gdhA (Glutamate dehydrogenase), Bacteroides thetaiotaomicron [P94598]

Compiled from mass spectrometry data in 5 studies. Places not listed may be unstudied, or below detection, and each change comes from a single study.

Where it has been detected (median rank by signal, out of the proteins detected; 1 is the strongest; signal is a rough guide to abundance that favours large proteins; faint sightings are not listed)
- cultured cells — rank 140 of 1900 (4 studies, 97 to 240)
- cultured cells (Bacteroides thetaiotaomicron with Agathobacter rectalis) — rank 140 of 2000 (1 study)

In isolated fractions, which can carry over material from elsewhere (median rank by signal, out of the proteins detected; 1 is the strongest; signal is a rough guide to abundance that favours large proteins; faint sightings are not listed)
- cultured cells, membranes — rank 240 of 3200 (1 study)

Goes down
- whole cells of Bacteroides thetaiotaomicron VPI-5482; rokA (glucokinase) deletion vs wild type: 2.5× (n=5)
- whole cells of Bacteroides thetaiotaomicron VPI-5482; rokA deletion in ppGpp0 background vs ppGpp0 alone: 2.6× (n=6)